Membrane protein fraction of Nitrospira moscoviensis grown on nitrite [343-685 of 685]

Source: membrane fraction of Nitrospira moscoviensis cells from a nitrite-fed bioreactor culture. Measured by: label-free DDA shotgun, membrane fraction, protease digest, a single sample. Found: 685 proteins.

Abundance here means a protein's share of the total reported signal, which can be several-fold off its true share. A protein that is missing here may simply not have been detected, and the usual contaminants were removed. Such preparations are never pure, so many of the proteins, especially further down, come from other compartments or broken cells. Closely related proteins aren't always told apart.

NADPH-dependent 7-cyano-7-deazaguanine reductase (queF): 100 ppm; Succinate dehydrogenase/fumarate reductase Fe-S protein subunit (sdhB): 100 ppm; HEPN domain-containing protein (NITMOv2_0577): 100 ppm; Histidine kinase (NITMOv2_0173): 100 ppm; Putative Precorrin-2 dehydrogenase (NITMOv2_1745): 100 ppm; 2Fe-2S Ferredoxin (NITMOv2_1739): 100 ppm; Putative Histidine kinase contains GAF domain (NITMOv2_1387): 99 ppm; Isoaspartyl peptidase (iaaA): 97 ppm; Peptidase S1C HtrA family (NITMOv2_0799): 97 ppm; Gamma-glutamylcyclotransferase (NITMOv2_1740): 97 ppm; Ribonuclease BN (NITMOv2_1984): 95 ppm; YcfA family protein (NITMOv2_3926): 93 ppm; Urease subunit beta (ureB): 93 ppm; NADH-quinone oxidoreductase membrane subunit L (nuoL): 92 ppm; Cobyrinate a c-diamide synthase (cbiA): 92 ppm; 2 3-bisphosphoglycerate-dependent phosphoglycerate mutase (gpmA): 91 ppm; Uncharacterized protein (NITMOv2_1456): 91 ppm; Alanine--tRNA ligase (alaS): 89 ppm; DUF6754 domain-containing protein (NITMOv2_3300): 88 ppm; Proteasome-associated ATPase (arc): 87 ppm; Uncharacterized protein (NITMOv2_0971): 85 ppm; Phosphoglycerate kinase (pgk): 85 ppm; Cyanate hydratase (cynS): 84 ppm; Chaperone protein DnaJ (dnaJ): 83 ppm; Carboxy-terminal-processing protease (ctpA): 83 ppm; Response regulatory domain-containing protein (NITMOv2_3912): 81 ppm; Putative Cytochrome c (NITMOv2_1146): 81 ppm; Polyribonucleotide nucleotidyltransferase (pnp): 80 ppm; Putative Imidazolonepropionase (NITMOv2_1037): 80 ppm; Biotin carboxyl carrier protein of acetyl-CoA carboxylase (accB): 78 ppm.
Acyl-[acyl-carrier-protein]--UDP-N-acetylglucosamine O-acyltransferase (lpxA): 75 ppm; Putative Efflux transporter membrane fusion protein (NITMOv2_4292): 73 ppm; Probable endolytic peptidoglycan transglycosylase RlpA (rlpA): 73 ppm; Putative RNA polymerase-binding protein DksA (NITMOv2_0208): 72 ppm; Putative 2-hydroxy-6-ketonona-2 4-dienedioate hydrolase (NITMOv2_1094): 71 ppm; TPM domain-containing protein (NITMOv2_3680): 71 ppm; Putative Nitrite oxidoreductase beta subunit (NITMOv2_0254): 69 ppm; Elongation factor Ts (tsf): 68 ppm; Adenylosuccinate synthetase (purA): 68 ppm; Sulfatase-modifying factor enzyme-like domain-containing protein (NITMOv2_3647): 68 ppm; Succinate--CoA ligase (sucD): 67 ppm; Transcription termination/antitermination protein NusA (nusA): 66 ppm; Uncharacterized protein (NITMOv2_2530): 66 ppm; Putative Acyl-CoA dehydrogenase (NITMOv2_0068): 66 ppm; Acetolactate synthase (ilvI): 66 ppm; DUF948 domain-containing protein (NITMOv2_3431): 66 ppm; Putative Molybdate ABC transporter periplasmic binding protein (NITMOv2_1526): 66 ppm; Lipoprotein (NITMOv2_0841): 66 ppm; Putative Proteasome beta subunit (NITMOv2_0803): 66 ppm; Phosphatidate cytidylyltransferase (cdsA): 65 ppm; Putative Outer membrane efflux protein (NITMOv2_3577): 65 ppm; 2-oxoacid:ferredoxin oxidoreductase beta subunit (forB): 64 ppm; Daunorubicin/doxorubicin resistance ATP-binding protein DrrA (drrA): 63 ppm; ACT domain-containing protein (NITMOv2_2302): 63 ppm; CBS domain-containing protein (NITMOv2_3859): 63 ppm; Uncharacterized protein (NITMOv2_1019): 61 ppm; Putative ATPase AAA family (NITMOv2_0800): 61 ppm; Sortilin N-terminal domain-containing protein (NITMOv2_0612): 61 ppm; Uncharacterized protein (NITMOv2_4623): 60 ppm; Outer membrane lipoprotein-sorting protein (NITMOv2_1466): 60 ppm.
Lipoprotein (NITMOv2_1951): 60 ppm; Sensor histidine kinase (NITMOv2_1112): 59 ppm; Membrane-bound serine protease (NITMOv2_0376): 58 ppm; Cell division protein FtsX (NITMOv2_3560): 58 ppm; Putative Response regulator with HD domain (NITMOv2_1447): 57 ppm; Single-stranded DNA-binding protein (ssb): 57 ppm; 30S ribosomal protein S18 (rpsR): 57 ppm; 6 7-dimethyl-8-ribityllumazine synthase (ribE): 57 ppm; K(+)-insensitive pyrophosphate-energized proton pump (hppA): 57 ppm; Putative Aminomethyltransferase glycine cleavage system T protein (NITMOv2_0944): 57 ppm; Putative RsbT co-antagonist protein rsbRA (NITMOv2_2687): 56 ppm; Putative polysaccharide biosynthesis protein EpsC (epsC): 56 ppm; Argininosuccinate lyase (argH): 56 ppm; Pentapeptide repeat protein (NITMOv2_3836): 56 ppm; Uncharacterized protein (NITMOv2_3620): 56 ppm; C-methyltransferase (NITMOv2_3502): 56 ppm; Peptidase C14 caspase domain-containing protein (NITMOv2_3180): 56 ppm; Urease subunit alpha (ureC): 55 ppm; Squalene--hopene cyclase (shc): 54 ppm; Molybdopterin biosynthesis protein MoeA (moeA): 54 ppm; Uncharacterized protein (NITMOv2_0210): 54 ppm; Pyruvate:ferredoxin oxidoreductase alpha subunit (porA): 53 ppm; Diaminopimelate epimerase (dapF): 52 ppm; Putative TrmH family tRNA/rRNA methyltransferase YacO (yacO): 52 ppm; Putative periplasmic serine endoprotease DegP-like (NITMOv2_0222): 52 ppm; 2-oxoglutarate:ferredoxin oxidoreductase epsilon subunit (forE): 52 ppm; Zinc metalloprotease (ecfE): 52 ppm; Uncharacterized protein (NITMOv2_4127): 51 ppm; 3-oxoacyl-[acyl-carrier-protein] reductase (fabG): 50 ppm; Riboflavin biosynthesis protein RibD (ribD): 50 ppm.
SGNH hydrolase-type esterase domain-containing protein (NITMOv2_0347): 50 ppm; Uncharacterized protein (NITMOv2_1429): 50 ppm; Response regulatory domain-containing protein (NITMOv2_4041): 50 ppm; Putative Heavy metal efflux pump CzcA family Acriflavine resistance protein B (NITMOv2_2410): 50 ppm; Cytoskeleton protein RodZ-like C-terminal domain-containing protein (NITMOv2_3687): 48 ppm; RDD domain-containing protein (NITMOv2_0867): 48 ppm; Putative Peptidase M48 Ste24p (NITMOv2_0851): 48 ppm; Translation initiation factor IF-2 (infB): 48 ppm; Sulfate adenylyltransferase subunit 1 (cysNC): 47 ppm; Serine aminopeptidase S33 domain-containing protein (NITMOv2_4550): 47 ppm; Acetyl-CoA carboxylase biotin carboxylase subunit (accC): 46 ppm; Uncharacterized protein (NITMOv2_3785): 45 ppm; Transcriptional regulatory protein LiaR (liaR): 44 ppm; Heat shock protein Hsp20 family (NITMOv2_2172): 44 ppm; Glutamine-dependent NAD(+) synthetase (nadE): 44 ppm; Uncharacterized protein (NITMOv2_4858): 44 ppm; Zinc transporter ZitB (zitB): 44 ppm; Histidine kinase (NITMOv2_2703): 44 ppm; Response regulator LuxR family (NITMOv2_4017): 44 ppm; Putative Phosphate regulon sensor histidine kinase PhoR (NITMOv2_0714): 43 ppm; Biopolymer transport protein exbD (exbD): 43 ppm; Peptidase M48 domain-containing protein (NITMOv2_1069): 43 ppm; Putative SAM-dependent methyltransferase (NITMOv2_3497): 43 ppm; Uncharacterized protein (NITMOv2_1890): 43 ppm; NADH-quinone oxidoreductase membrane subunit M (nuoM): 42 ppm; Cysteine desulfurase IscS (iscS): 42 ppm; Aspartokinase (lysC): 42 ppm; Putative Thiosulfate sulfurtransferase GlpE (NITMOv2_4164): 41 ppm; Lipoprotein (NITMOv2_1127): 41 ppm; Lipoprotein (NITMOv2_2118): 41 ppm.
RCK C-terminal domain-containing protein (NITMOv2_2059): 40 ppm; Uncharacterized protein (NITMOv2_1415): 40 ppm; DNA topoisomerase 1 (topA): 40 ppm; Putative Transposon Tn7 transposition protein TnsB (NITMOv2_0119): 39 ppm; DNA gyrase subunit B (gyrB): 39 ppm; Putative Lipoprotein TraT related (NITMOv2_4832): 38 ppm; Uncharacterized protein (NITMOv2_2998): 38 ppm; EfeO-type cupredoxin-like domain-containing protein (NITMOv2_3898): 38 ppm; Adenylosuccinate lyase (purB): 38 ppm; Mechanosensitive ion channel family protein (NITMOv2_4803): 37 ppm; Putative Monoheme cytochrome c (NITMOv2_3685): 35 ppm; Bifunctional uridylyltransferase/uridylyl-removing enzyme (glnD): 35 ppm; Putative two-component sensor histidine kinase (NITMOv2_0515): 34 ppm; Pyruvate:ferredoxin oxidoreductase delta subunit (PorD) (porD): 34 ppm; Phosphate transport regulator (NITMOv2_0712): 34 ppm; Putative HTH-type transcriptional regulator rrf2-like (NITMOv2_3195): 34 ppm; Molybdopterin synthase sulfur carrier subunit (NITMOv2_2400): 34 ppm; Multidrug resistance ABC transporter ATP-binding and permease (NITMOv2_2407): 34 ppm; Aspartyl/glutamyl-tRNA(Asn/Gln) amidotransferase subunit B (gatB): 34 ppm; NADH-quinone oxidoreductase subunit H (nuoH): 33 ppm; Uncharacterized protein (NITMOv2_3627): 33 ppm; Methylated-DNA--protein-cysteine methyltransferase (ogt): 32 ppm; Cold-shock DEAD box protein A (deaD): 32 ppm; Putative Universal stress protein (NITMOv2_1043): 32 ppm; Iron-sulfur cluster carrier protein (mrp): 32 ppm; DUF5666 domain-containing protein (NITMOv2_4586): 32 ppm; Secreted protein (NITMOv2_4759): 31 ppm; Response regulator LuxR family (NITMOv2_4038): 31 ppm; Putative zinc protease YmxG (ymxG): 31 ppm; Glutamate dehydrogenase (gdhA): 31 ppm.
Putative Outer membrane protein TolC (NITMOv2_1475): 31 ppm; Phosphodiesterase/alkaline phosphatase D (NITMOv2_0926): 31 ppm; Peptidoglycan-binding lipoprotein OmpA family (Modular protein) (NITMOv2_1352): 30 ppm; HTH cro/C1-type domain-containing protein (NITMOv2_1377): 30 ppm; DUF262 domain-containing protein (NITMOv2_3340): 30 ppm; Putative Nitrite oxidoreductase alpha subunit (NITMOv2_4028): 30 ppm; Putative Cation efflux system protein CzcB (NITMOv2_3909): 30 ppm; Uncharacterized protein (NITMOv2_0793): 29 ppm; Nicotinate-nucleotide--dimethylbenzimidazole phosphoribosyltransferase (cobT): 29 ppm; Protoporphyrinogen oxidase (hemY): 29 ppm; Multi-ubiquitin domain-containing protein (NITMOv2_1586): 28 ppm; Tetraacyldisaccharide 4'-kinase (lpxK): 28 ppm; DNA repair protein RadA (radA): 28 ppm; RNA polymerase sigma-54 (Sigma N) factor (rpoN): 28 ppm; Glutamate synthase large subunit (gltB): 28 ppm; Nitrogen assimilation regulatory protein NtrX (ntrX): 27 ppm; Holliday junction ATP-dependent DNA helicase RuvA (ruvA): 27 ppm; Type II secretion system protein GspN (NITMOv2_2112): 26 ppm; p-protein bifunctional chorismate mutase/prephenate dehydratase (pheA): 26 ppm; Putative nickel insertion protein (NITMOv2_0483): 26 ppm; Methylthioribose-1-phosphate isomerase (mtnA): 26 ppm; Protein-export membrane protein SecG (secG): 26 ppm; Protein-export membrane protein SecF (secF): 25 ppm; Uncharacterized protein (NITMOv2_1328): 25 ppm; Membrane protein insertase YidC (oxaA): 25 ppm; Putative Carbohydrate/purine kinase PfkB family (NITMOv2_3689): 25 ppm; GTPase Der (der): 25 ppm; Transmembrane protein (NITMOv2_0427): 25 ppm; Ribonuclease PH (rph): 24 ppm; DNA translocase FtsK 2 (ftsK): 24 ppm.
Uncharacterized protein (NITMOv2_2441): 24 ppm; Transcriptional regulator MarR family (NITMOv2_0471): 24 ppm; Phosphoribosylformylglycinamidine synthase subunit PurS (purS): 23 ppm; Putative NADH-quinone oxidoreductase subunit G (NITMOv2_0163): 23 ppm; Uncharacterized protein (NITMOv2_4591): 23 ppm; Pyrroline-5-carboxylate reductase (proC): 23 ppm; Multidrug efflux system protein (NITMOv2_0022): 23 ppm; Lipid-A-disaccharide synthase (lpxB): 23 ppm; DUF4136 domain-containing protein (NITMOv2_0893): 23 ppm; HigA2-like helix-turn-helix domain-containing protein (NITMOv2_4364): 22 ppm; Putative ATP synthase F0 subunit I (NITMOv2_4182): 22 ppm; 6-phosphogluconate dehydrogenase (NITMOv2_4818): 22 ppm; Cytochrome c peroxidase (ccA1): 22 ppm; Glycosyltransferase 2-like domain-containing protein (NITMOv2_3499): 22 ppm; Methylenetetrahydrofolate reductase (metF): 21 ppm; Type 2 DNA topoisomerase 6 subunit A (top6A): 21 ppm; ATP-dependent DNA helicase RecG (recG): 21 ppm; Phospho-2-dehydro-3-deoxyheptonate aldolase (aroF): 21 ppm; POTRA domain-containing protein (NITMOv2_4798): 20 ppm; D-arabinose 5-phosphate isomerase (kdsD): 20 ppm; DUF3209 domain-containing protein (NITMOv2_1591): 20 ppm; Methylaspartate mutase (NITMOv2_3302): 20 ppm; Putative RNA polymerase sigma factor sigma-24-like protein (NITMOv2_2457): 19 ppm; UDP-glucuronic acid decarboxylase 1 (Uxs): 19 ppm; ATPase (AAA+ superfamily) (NITMOv2_3901): 19 ppm; Glutamyl-tRNA(Gln) amidotransferase subunit A (gatA): 19 ppm; Uncharacterized protein (NITMOv2_0666): 19 ppm; Nitrogen regulatory protein P-II (NITMOv2_3722): 19 ppm; Trypsin-like serine protease (NITMOv2_3766): 18 ppm; Putative amino acid permease YdaO (ydaO): 18 ppm.
Methyltransferase FkbM domain-containing protein (NITMOv2_3503): 18 ppm; LysM domain-containing protein (NITMOv2_3366): 18 ppm; Uncharacterized protein (NITMOv2_3515): 18 ppm; 1-deoxy-D-xylulose-5-phosphate synthase (dxs): 18 ppm; Cobalt-precorrin-8X methylmutase (cbiC): 18 ppm; Uncharacterized protein (NITMOv2_2517): 18 ppm; Uncharacterized protein (NITMOv2_3773): 17 ppm; DNA binding HTH domain-containing protein (NITMOv2_0331): 17 ppm; BFN domain-containing protein (NITMOv2_1763): 17 ppm; Light-independent protochlorophyllide reductase subunit B-like C-terminal domain-containing protein (NITMOv2_0362): 17 ppm; BioF2-like acetyltransferase domain-containing protein (NITMOv2_3382): 17 ppm; mRNA interferase (NITMOv2_3294): 17 ppm; Putative Lipoprotein TraT related (NITMOv2_4833): 16 ppm; Glutaredoxin (grxD): 16 ppm; Uroporphyrin-III C-methyltransferase (NITMOv2_2023): 16 ppm; Putative Histidine kinase family (NITMOv2_2701): 16 ppm; UDP-N-acetylglucosamine 2-epimerase (NITMOv2_3487): 16 ppm; DUF1579 domain-containing protein (NITMOv2_0449): 16 ppm; Translation initiation factor IF-3 (infC): 16 ppm; Polymerase nucleotidyl transferase domain-containing protein (NITMOv2_1696): 16 ppm; Putative Outer membrane protein TolC (NITMOv2_2412): 15 ppm; Putative Ribonuclease Z (NITMOv2_0470): 15 ppm; Outer membrane lipoprotein BamD-like domain-containing protein (NITMOv2_0710): 15 ppm; Uncharacterized protein (NITMOv2_1264): 15 ppm; Adenine phosphoribosyltransferase (apt): 15 ppm; Rubrerythrin (rbr): 15 ppm; Pyridoxine 5'-phosphate synthase (pdxJ): 14 ppm; Putative Mannosyltransferase (NITMOv2_3519): 14 ppm; Putative helicase (NITMOv2_3787): 14 ppm; Putative Sensor histidine kinase (NITMOv2_0155): 14 ppm.
Epimerase family protein YfcH (NITMOv2_0139): 14 ppm; Trigger factor (tig): 14 ppm; Sulfate adenylyltransferase subunit 2 (cysD): 14 ppm; FeS cluster assembly protein (iscA): 13 ppm; DNA-binding response regulator in two-component regulatory system with PhoR (Or CreC) (phoB): 13 ppm; Uncharacterized protein (NITMOv2_2307): 13 ppm; Nif-specific regulatory protein NifA (nifA): 13 ppm; NADH-quinone oxidoreductase subunit D (nuoD): 13 ppm; Signal recognition particle receptor FtsY (ftsY): 13 ppm; Peroxiredoxin family protein (NITMOv2_4518): 13 ppm; Rubrerythrin diiron-binding domain-containing protein (NITMOv2_0701): 13 ppm; Putative Cytochrome P450 (NITMOv2_0520): 13 ppm; Magnesium transporter MgtE (mgtE): 13 ppm; Bifunctional protein PutA (putA): 13 ppm; NADH-quinone oxidoreductase subunits C and D (nuoCD): 12 ppm; HEAT repeat domain-containing protein (NITMOv2_4497): 12 ppm; Putative CRISPR-associated protein Cas8a1/Csx13 (NITMOv2_1505): 12 ppm; Hypoxanthine phosphoribosyltransferase (hpt): 12 ppm; Putative Type IV pilus biogenesis/stability protein PilW (NITMOv2_3688): 12 ppm; Phosphoribosylglycinamide formyltransferase (purN): 12 ppm; TnsA endonuclease (NITMOv2_0120): 11 ppm; Pyruvate:ferredoxin oxidoreductase epsilon subunit (porE): 11 ppm; Surface antigen D15 (NITMOv2_2994): 11 ppm; Uncharacterized protein (NITMOv2_1646): 11 ppm; GYD family protein (NITMOv2_0430): 11 ppm; Uncharacterized protein (NITMOv2_1383): 11 ppm; Uncharacterized protein (NITMOv2_2386): 11 ppm; Putative Fe-S oxidoreductase (NITMOv2_4340): 11 ppm; Valine--tRNA ligase (valS): 11 ppm; Transcriptional regulator (NITMOv2_4136): 11 ppm.
Putative NiFe hydrogenase large subunit (NITMOv2_1640): 11 ppm; Teneurin NHL domain-containing protein (NITMOv2_3618): 11 ppm; Histidine kinase (NITMOv2_4625): 10 ppm; Uncharacterized protein (NITMOv2_3123): 10 ppm; GDP-mannose 4 6-dehydratase (MUR): 10 ppm; Light-independent protochlorophyllide reductase subunit B-like C-terminal domain-containing protein (NITMOv2_0340): 10 ppm; Flagellin (fliC): 10 ppm; Putative quinol-cytochrome c reductase iron sulfur subunit (NITMOv2_1279): 10 ppm; Putative Acyltransferase (NITMOv2_0358): 10 ppm; Putative Nitrite oxidoreductase alpha subunit (NITMOv2_4033): 10 ppm; ATP-binding protein (NITMOv2_0506): 10 ppm; LPS heptosyltransferase II and D D-heptose 1 7-bisphosphate phosphatase (Modular protein) (gmhB): 10 ppm; D-beta-D-heptose 7-phosphate kinase domain I of bifunctional protein HldE (rfaEa): 10 ppm; Phosphoribosylaminoimidazole-succinocarboxamide synthase (purC): 9.9 ppm; Putative FAD/FMN-containing dehydrogenase glycolate oxidase fused subunits GlcD and GlcF (NITMOv2_1866): 9.9 ppm; histidine kinase (NITMOv2_2750): 9.6 ppm; Uncharacterized protein (NITMOv2_2220): 9.5 ppm; Nucleotidyl transferase AbiEii/AbiGii toxin family protein (NITMOv2_3122): 9.4 ppm; Glycosyl transferase family 2 (NITMOv2_3872): 9.2 ppm; Ribonuclease Y (rny): 9.2 ppm; Antitoxin VapB11 (NITMOv2_3725): 9.2 ppm; Peptidyl-prolyl cis-trans isomerase (fkpA): 9 ppm; Type 2 DNA topoisomerase 6 subunit B (top6B): 9 ppm; Putative Ubiquinone/menaquinone biosynthesis methyltransferase UbiE (NITMOv2_4119): 9 ppm; Putative Fimbriae Z protein (NITMOv2_3919): 8.7 ppm; Lipid A export ATP-binding/permease protein MsbA (msbA): 8.6 ppm; Dephospho-CoA kinase (coaE): 8.5 ppm; GMP synthase [glutamine-hydrolyzing] (guaA): 8.4 ppm; DNA mismatch repair protein MutS (mutS): 8.3 ppm; UDP-N-acetylmuramate--L-alanine ligase (murC): 8.2 ppm.
Gamma-glutamyl phosphate reductase (proA): 8.1 ppm; Argininosuccinate synthase (argG): 8 ppm; Putative Sensor histidine kinase (NITMOv2_1523): 7.9 ppm; Bifunctional Phosphomannomutase/phosphoglucomutase (manB): 7.8 ppm; Uncharacterized protein (NITMOv2_1370): 7.5 ppm; Uncharacterized protein (NITMOv2_1154): 7.5 ppm; Lipoprotein-releasing system transmembrane protein LolC (lolC): 7.4 ppm; Serine acetyltransferase (cysE): 6.6 ppm; Acriflavin resistance protein acrB (acrB): 6.5 ppm; Putative Glutathione-regulated potassium-efflux system (NITMOv2_4520): 6.5 ppm; Putative aminotransferase PLP-dependent (yfdZ): 6 ppm; Tryptophan synthase beta chain (trpB): 6 ppm; CBS domain-containing protein (NITMOv2_1028): 6 ppm; Acetyl-CoA synthetase (acsA): 5.4 ppm; Putative Cytochrome c biogenesis protein ResB-like (NITMOv2_0705): 5.3 ppm; Regulator of SigK (NITMOv2_2458): 5.3 ppm; HTH luxR-type domain-containing protein (NITMOv2_1813): 5.3 ppm; 1-deoxy-D-xylulose 5-phosphate reductoisomerase (dxr): 5 ppm; Putative Regulator protein AsnC family (NITMOv2_2239): 4.8 ppm; Sigma54 dependent transcriptional regulator (NITMOv2_4035): 4.8 ppm; Putative Peptidase M48 Ste24p (NITMOv2_4231): 4.6 ppm; Chromosomal partitioning protein ParB (parB): 4.5 ppm; Phospho-N-acetylmuramoyl-pentapeptide-transferase (mraY): 4.3 ppm; Sec-independent protein translocase protein TatC (tatC): 3.8 ppm; Putative Lipopolysaccharide biosynthesis protein (NITMOv2_3413): 3.7 ppm; HlyC/CorC family transporter (NITMOv2_2300): 3.5 ppm; Putative Glycogen debranching enzyme (NITMOv2_0997): 3.3 ppm; Putative Helicase (C-terminal) (NITMOv2_2415): 3.2 ppm; Methionine synthase (metH): 3.2 ppm; Sigma-54 dependent transcriptional regulator (atoC): 3.2 ppm.
Putative Surface antigen (D15) (NITMOv2_2887): 3 ppm; PilZ domain-containing protein (NITMOv2_4057): 2.7 ppm; Uncharacterized protein (NITMOv2_0757): 2.7 ppm; ANTAR domain-containing protein (NITMOv2_1249): 2.6 ppm; DNA-directed DNA polymerase (dnaE): 2.5 ppm; Vitamin K epoxide reductase (NITMOv2_2898): 2.5 ppm; Putative Phosphatidylinositol alpha-mannosyltransferase (NITMOv2_3525): 2.4 ppm; NmrA-like family domain-containing protein 1 (NMRAL): 2.3 ppm; DNA-binding protein Fis / transcriptional regulator Fis family (NITMOv2_0458): 2.2 ppm; DNA polymerase I (polA): 2.1 ppm; histidine kinase (NITMOv2_2894): 1.7 ppm; Plastocyanin-like domain-containing protein (NITMOv2_4529): 0.86 ppm; Plastocyanin-like domain-containing protein (NITMOv2_2863): 0.84 ppm.